## PME6 Probable pectinesterase/pectinesterase inhibitor 6, Arabidopsis thaliana

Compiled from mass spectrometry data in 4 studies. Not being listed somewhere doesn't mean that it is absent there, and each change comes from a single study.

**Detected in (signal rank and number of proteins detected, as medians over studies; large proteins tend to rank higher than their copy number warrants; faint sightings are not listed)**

- embryo | no. 1200 of 1900 (1 study)
- seed | no. 4300 of 7800 (1 study)

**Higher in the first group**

- imbibed (48 h) vs freshly harvested seeds, polysomal fraction [seeds of Arabidopsis thaliana accession Col-0]: 5.3-fold (n=3)

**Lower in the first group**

- ctu2 mutant vs wild type [shoots of 15-day-old Arabidopsis thaliana seedlings]: 2.2-fold (n=6)